## VIT_15s0046g03200, RNA helicase in Vitis vinifera

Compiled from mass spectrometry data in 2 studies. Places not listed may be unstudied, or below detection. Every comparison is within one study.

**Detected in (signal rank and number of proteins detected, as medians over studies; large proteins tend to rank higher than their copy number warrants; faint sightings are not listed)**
- leaf petiole | no. 2600 of 3900 (1 study)
- leaf petiole (Vitis vinifera with Grapevine red blotch virus) | no. 2800 of 4000 (1 study)

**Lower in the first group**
- berry mesocarp of Niagara Rosada grapevine | veraison vs pre-veraison | 2.3x (n=3)
- berry mesocarp of Niagara Rosada grapevine | post-veraison vs pre-veraison | 5.9x (n=3)
- berry mesocarp of Niagara Rosada grapevine | post-veraison vs veraison | 2.5x (n=3)